# DTWD2 – tRNA-uridine aminocarboxypropyltransferase 2, Homo sapiens

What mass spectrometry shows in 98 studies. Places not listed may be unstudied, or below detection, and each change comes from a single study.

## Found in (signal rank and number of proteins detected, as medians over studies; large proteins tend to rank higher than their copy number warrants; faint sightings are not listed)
  MFM223 and MDA-MB-231 cells; rank 2200 of 6900 (1 study)
  cultured breast cell line; rank 2400 of 6900 (1 study)
  A549 cells (Homo sapiens with Influenza A virus); rank 3300 of 8800 (2 studies, 2700 to 4000)
  embryonic stem cells; rank 3100 of 7200 (1 study)
  1321N1 cells; rank 3900 of 11000 (1 study)
  MCF-7 cells; rank 3500 of 7900 (6 studies, 2400 to 4700)
  HEK293T cells; rank 3700 of 7600 (6 studies, 2000 to 4800)
  PANC-1 cells; rank 4100 of 8400 (3 studies, 4100 to 5300)
  SK-MEL-2 cells; rank 4000 of 8000 (1 study)
  Jurkat cells; rank 3900 of 7100 (6 studies, 3600 to 6000)
  SK-OV-3 cells; rank 3300 of 4900 (1 study)
  SCaBER cells; rank 3600 of 5400 (1 study)
  LNCaP cells; rank 4300 of 7800 (2 studies, 4000 to 4600)
  iPSC-derived cardiomyocytes; rank 4700 of 8600 (2 studies, 2900 to 6400)
  RC-K8 cells; rank 4500 of 7800 (1 study)
  iPSC-derived macrophages; rank 4800 of 9100 (1 study)
  MDA-MB-468 cells; rank 5400 of 11000 (1 study)
  Flp-In 293 cells; rank 4600 of 7700 (1 study)
  H1299 cells; rank 4600 of 7500 (2 studies, 4500 to 4600)
  renal proximal tubular epithelial cells; rank 4600 of 7500 (1 study)
  RCC4 cells; rank 4200 of 6300 (1 study)
  NCI-H2030 cells; rank 4700 of 7900 (1 study)
  A431 cells; rank 4800 of 7900 (1 study)
  renal proximal tubular epithelial cells (Homo sapiens with BK polyomavirus); rank 4600 of 7500 (1 study)
  THP-1 cells; rank 4400 of 6600 (2 studies, 3900 to 4900)
  SW1463 cells; rank 5100 of 8600 (1 study)
  urothelial cells (Homo sapiens with BK polyomavirus); rank 4800 of 7500 (1 study)
  urothelial cells; rank 4800 of 7500 (1 study)
  BLM cells; rank 4900 of 7700 (1 study)
  HEK293 cells; rank 5200 of 8900 (4 studies, 3900 to 5600)
  K562 cells; rank 4800 of 7400 (8 studies, middle half 4500 to 5100)
  LS180 cells; rank 5900 of 11000 (1 study)
  MD55A3 cells; rank 4900 of 7700 (1 study)
  H460 cells; rank 4600 of 6500 (1 study)
  embryoid bodies; rank 5500 of 9500 (1 study)
  DLD-1 cells; rank 5100 of 8100 (2 studies, 4100 to 6200)
  HAP1 cells; rank 5300 of 8600 (3 studies, 5100 to 6500)
  melanoma cells; rank 4900 of 7400 (1 study)
  NCI-H1975 cells; rank 5100 of 7900 (1 study)
  MCF10A cells; rank 5200 of 8300 (2 studies, 4000 to 6500)
  prostate cancer cells; rank 5700 of 9600 (1 study)
  SK-MEL-147 cells; rank 5200 of 8000 (1 study)
  LPS141 cells; rank 5300 of 8200 (1 study)
  PSN1 cells; rank 5500 of 8900 (1 study)
  A549 cells; rank 5200 of 8000 (7 studies, 2600 to 6600)
  Ewing sarcoma cells; rank 5100 of 7300 (1 study)
  lymphoma cell lines; rank 5700 of 9100 (1 study)
  Flp-In T-REx 293 cells; rank 5400 of 8300 (1 study)
  MM.1S cells; rank 5500 of 8300 (1 study)
  U2OS cells; rank 5700 of 8700 (2 studies, 4800 to 6500)
  induced pluripotent stem cells; rank 5500 of 8000 (5 studies, 5000 to 6300)
  SH-SY5Y cells; rank 5900 of 9000 (2 studies, 5000 to 6700)
  PC-3 cells; rank 5800 of 9000 (1 study)
  HEK293 Flp-In cells; rank 5800 of 8400 (1 study)
  HCT116 cells; rank 6200 of 9700 (2 studies, 4900 to 7500)
  HT-1080 cells; rank 6000 of 8900 (1 study)
  trophectoderm-like cells; rank 6000 of 8600 (1 study)
  SK-MEL-28 cells; rank 6700 of 11000 (1 study)
  Huh7 cells; rank 7400 of 11000 (1 study)

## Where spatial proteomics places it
  cytosol; HEK293 cells, iNeurons

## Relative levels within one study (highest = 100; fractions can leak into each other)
  MCF7 cells 100, LCC2 cells 95, HCC70 cells 50, BT-549 cells 43, down to HCC1187 cells 27
  MCF7 cells 100, T47D cells 93, SUM149PT cells 67, BT-20 cells 63, down to HCC1143 cells 48
  MDA-MB-468 cells 100, MDA-MB-453 cells 84, HCC2157 cells 79, BT-549 cells 75, down to HCC1937 cells 44
  SH-4 cells 100, A375 cells 15, G-361 cells 15, SK-MEL-1 cells 13, down to RPMI-7951 cells 7
  A3 cells 100, CCRF-CEM cells 100, SUP-B15 cells 97, COG-LL-317 cells 90, down to 380 cells 17
  MCF7 cells 100, Jurkat cells 90, SK-MEL-2 cells 85, A431 cells 56, down to SK-MEL-147 cells 42

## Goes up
  iPSC 201B7 vs parental dermal fibroblasts [human induced pluripotent stem cells 201B7 vs human dermal fibroblasts HDF1388 in culture]: 1.6x (n=3)
  LNCaP prostate cancer cells vs benign RWPE-1 cells, both in MEM [human LNCaP prostate cancer cells vs human RWPE-1 benign prostate epithelial cells]: 2x (n=3)
  day 8 vs day 0 of neuronal induction, 2D culture [human ReNcell neural stem cells differentiated into neurons]: 1.6x (n=2)
  day 18 vs day 0 of neuronal induction, 2D culture [human ReNcell neural stem cells differentiated into neurons]: 1.7x (n=2)
  day 8 vs day 0 of neuronal induction, 3D culture [human ReNcell neural stem cells differentiated into neurons]: 1.4x (n=2)
  day 18 vs day 0 of neuronal induction, 3D culture [human ReNcell neural stem cells differentiated into neurons]: 1.8x (n=2)
  KSFM vs MEM culture medium in RWPE-1 cells [human RWPE-1 benign prostate epithelial cells]: 2.1x (n=3)
  etoposide-resistant WERI-ETOR vs parental WERI-RB1 [human WERI-RB1 retinoblastoma cells]: quantified only in WERI-ETOR (n=5)

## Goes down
  NS1 G184R vs NS1 G184 virus (dsRNA-binding mutant, F103/M106 background) [human A549 cells]: quantified only in dsRBD mutant FM G184 (n=6)
  tubercidin vs DMSO, SARS-CoV-2 infected [human A549-ACE2 cells]: 1.5x (n=4)
  CD44 siRNA knockdown vs control [human BT-20 breast cancer cells]: 1.5x (n=3)
  ancestral SARS-CoV-2 (7 days) vs UV-inactivated ancestral virus [human Calu-3 lung adenocarcinoma cells]: 1.8x (n=3)
  ancestral SARS-CoV-2 (7 days) vs not infected [human Calu-3 lung adenocarcinoma cells]: 2.1x (n=3)
  alpha variant SARS-CoV-2 (7 days) vs not infected [human Calu-3 lung adenocarcinoma cells]: 1.6x (n=3)
  embryoid body differentiation vs undifferentiated stem cells [embryoid bodies differentiated from human HS980 embryonic stem cells vs human HS980 embryonic stem cells]: 1.5x (n=3)
  polychromatophilic stage vs late basophilic stage [FACS-sorted erythroid cells from in vitro differentiation of human CD34+ hematopoietic stem and progenitor cells]: 4.9x (n=4)
  imatinib-resistant ImR vs parental K562, both drug-free [human K562 chronic myeloid leukemia cells and their imatinib-resistant derivative ImR]: 1.5x (n=4)
  25% cell-free amniotic fluid vs none, both with TGFb [human LX2 hepatic stellate cells]: 1.6x (n=3)
  IFN-γ (48 h) vs no IFN-γ, both with negative control siRNA [human NCI-H1944 lung adenocarcinoma cells]: 1.5x (n=3)
  5 uM brequinar (24 h) vs DMSO [human PaTu-8988T pancreatic cancer cells]: 1.4x (n=3)
  10 µM TBBPA vs DMSO (8 days) [in vitro differentiated human SGBS adipocytes]: 1.5x (n=4)
  temozolomide for 6 days vs untreated [human U251 glioblastoma cells under continuous temozolomide treatment]: 1.6x (n=5)

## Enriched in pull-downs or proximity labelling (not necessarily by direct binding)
  3xFLAG-AMBRA1 pull-down vs 3xFLAG alone, both with pevonedistat [anti-FLAG pull-downs from human BT-16 atypical teratoid rhabdoid tumor cells]: 2.6x (n=5)
  ADAR1 p110 EAA mutant bait vs GFP control bait, interferon treated [tagged-bait pull-downs from human Flp-In T-REx 293 cells]: quantified only in p110 EAA IFN (n=3)
  anti-NOP14 pull-down vs isotype IgG control, DMSO-treated cells [antibody pull-downs from DSSO-crosslinked human Jurkat cells]: quantified only in NOP14 Ab, DMSO (n=4)
  anti-NOP14 pull-down vs isotype IgG control, cells treated with 10 nM vioprolide A [antibody pull-downs from DSSO-crosslinked human Jurkat cells]: quantified only in NOP14 Ab, VioA (n=4)
  APEX2-ULK1 wild type vs APEX2 alone, both tethered to mitochondria [APEX2 proximity-labelling streptavidin pull-downs from human U2OS Flp-In T-REx cells expressing mitochondria-anchored FRB-FIS1]: quantified only in ULK1 wild-type (n=3)